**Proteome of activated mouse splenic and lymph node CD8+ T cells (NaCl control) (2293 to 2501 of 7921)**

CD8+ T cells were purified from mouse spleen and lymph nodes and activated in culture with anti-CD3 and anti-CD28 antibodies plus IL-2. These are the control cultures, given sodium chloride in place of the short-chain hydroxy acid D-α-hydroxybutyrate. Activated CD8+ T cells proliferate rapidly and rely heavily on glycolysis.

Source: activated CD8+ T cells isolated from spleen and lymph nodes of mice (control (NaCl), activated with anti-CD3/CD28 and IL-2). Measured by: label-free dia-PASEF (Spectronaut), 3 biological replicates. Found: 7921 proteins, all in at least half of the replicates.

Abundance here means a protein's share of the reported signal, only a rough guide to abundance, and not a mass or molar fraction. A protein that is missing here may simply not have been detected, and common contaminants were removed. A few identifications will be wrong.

| gene | abundance (ppm) |
| --- | --- |
| Usp4 | 69 |
| Rela | 69 |
| Cpox | 69 |
| Yy1 | 69 |
| Psmb9 | 68 |
| Ykt6 | 68 |
| Tent4b | 68 |
| Mrps35 | 68 |
| Ppp1r2 | 68 |
| Kdm1a | 68 |
| Hmgn2 | 68 |
| Gtse1 | 68 |
| Selenof | 68 |
| Rrp7a | 68 |
| Dnaaf5 | 68 |
| Nt5dc1 | 68 |
| Ppm1a | 68 |
| Ubr4 | 68 |
| Brd4 | 68 |
| Aco1 | 68 |
| Polr1f | 68 |
| Chmp5 | 68 |
| Chd2 | 68 |
| Hibch | 68 |
| Ppp3ca | 68 |
| Asrgl1 | 68 |
| Cdc123 | 68 |
| Riok2 | 68 |
| Snx17 | 68 |
| Mapk14 | 68 |
| Kyat3 | 68 |
| Eml4 | 67 |
| Acot2 | 67 |
| Ripk1 | 67 |
| Serpinb9 | 67 |
| Stat5b | 67 |
| Nelfcd | 67 |
| Fam50a | 67 |
| Lamp1 | 67 |
| Nek7 | 67 |
| Irf2bpl | 67 |
| Carhsp1 | 67 |
| Smap | 67 |
| Crabp2 | 67 |
| Naa35 | 67 |
| Knl1 | 67 |
| Dera | 67 |
| Mrps18a | 67 |
| Dcun1d5 | 67 |
| IntS13 | 67 |
| Cetn2 | 67 |
| Mob3a | 66 |
| Huwe1 | 66 |
| Usp46 | 66 |
| Plekha2 | 66 |
| Abraxas2 | 66 |
| Dcaf7 | 66 |
| Atp2a1 | 66 |
| Ipo11 | 66 |
| Mrps28 | 66 |
| Jund | 66 |
| Ppwd1 | 66 |
| Cul4a | 66 |
| Ppp1r21 | 66 |
| Ylpm1 | 66 |
| Gnl3l | 66 |
| Trir | 66 |
| Zfp36l2 | 66 |
| Smad2 | 66 |
| Rpp38 | 66 |
| Tap1 | 66 |
| Cdk2ap1 | 65 |
| Tfip11 | 65 |
| Pou2f1 | 65 |
| Baz1b | 65 |
| Nup210 | 65 |
| Hsdl2 | 65 |
| Creg1 | 65 |
| Glrx | 65 |
| Nsun5 | 65 |
| Rac2 | 65 |
| Rrp15 | 65 |
| Cdk7 | 65 |
| Grk2 | 65 |
| Irf3 | 65 |
| Tubg1 | 65 |
| Cdc34 | 65 |
| Atp5mk | 65 |
| Mepce | 65 |
| Nop9 | 65 |
| Steep1 | 65 |
| Gak | 65 |
| Iah1 | 65 |
| Tpd52 | 65 |
| Polr1h | 64 |
| Cd27 | 64 |
| Tsen34 | 64 |
| Pdk3 | 64 |
| Snx12 | 64 |
| Stat6 | 64 |
| Pih1d1 | 64 |
| Gclm | 64 |
| Ivd | 64 |
| Sf3a2 | 64 |
| Rassf5 | 64 |
| Cul2 | 64 |
| Tbc1d17 | 64 |
| Coasy | 64 |
| Grhpr | 64 |
| Aurkb | 64 |
| Custos | 64 |
| Comtd1 | 64 |
| Tk1 | 64 |
| Pop1 | 64 |
| Slc7a1 | 64 |
| Wac | 64 |
| Mrps10 | 63 |
| Dctpp1 | 63 |
| Aldoart1 | 63 |
| Mrps30 | 63 |
| Gaa | 63 |
| Map4k1 | 63 |
| RtcA | 63 |
| Taf9 | 63 |
| Wdr73 | 63 |
| Trim25 | 63 |
| Aldh7a1 | 63 |
| Paip1 | 63 |
| Itsn2 | 63 |
| Pum2 | 63 |
| Ap2s1 | 63 |
| Bcl10 | 63 |
| Cdk13 | 63 |
| Ada | 63 |
| Ssna1 | 63 |
| Myo1c | 63 |
| Ilkap | 63 |
| Msto1 | 63 |
| Gmds | 63 |
| Tacc1 | 63 |
| Bub1b | 63 |
| Marf1 | 63 |
| gag | 62 |
| Dock11 | 62 |
| Marcks | 62 |
| Vcpip1 | 62 |
| Dhx33 | 62 |
| Ogfr | 62 |
| Faf2 | 62 |
| Usp19 | 62 |
| Ltn1 | 62 |
| Ovca2 | 62 |
| Q3TQI7 | 62 |
| Ramac | 62 |
| Gtf2a1 | 62 |
| Bag1 | 62 |
| Ncor2 | 62 |
| Ciao2b | 62 |
| Ndrg3 | 62 |
| Apip | 62 |
| Stx6 | 62 |
| gag-pol | 62 |
| Cert1 | 62 |
| Myl12b | 62 |
| Sdad1 | 62 |
| Spryd4 | 62 |
| Rcsd1 | 61 |
| Pbk | 61 |
| Virma | 61 |
| Synrg | 61 |
| Parn | 61 |
| Sh3gl3 | 61 |
| Usp36 | 61 |
| Mrgbp | 61 |
| Tle3 | 61 |
| Arhgap30 | 61 |
| Birc6 | 61 |
| Iscu | 61 |
| Atg2a | 61 |
| Wdr55 | 61 |
| Golga2 | 61 |
| Ythdf1 | 61 |
| Cops7b | 61 |
| Snap29 | 60 |
| Rragc | 60 |
| Gpn1 | 60 |
| Ube4b | 60 |
| Asah1 | 60 |
| Vps37b | 60 |
| Bcs1l | 60 |
| Sde2 | 60 |
| Atp6v0d1 | 60 |
| Cpsf7 | 60 |
| Pkn1 | 60 |
| Cc2d1b | 60 |
| Vps28 | 60 |
| Tgs1 | 60 |
| Ints12 | 60 |
| Rcn2 | 60 |
| Psme3ip1 | 60 |
| Akap13 | 60 |
| Hectd1 | 60 |
| Tmem14c | 60 |
| Dok1 | 60 |
| Rpp40 | 60 |
| Edc3 | 59 |
| Dnm1l | 59 |
| Babam2 | 59 |
| Mrpl38 | 59 |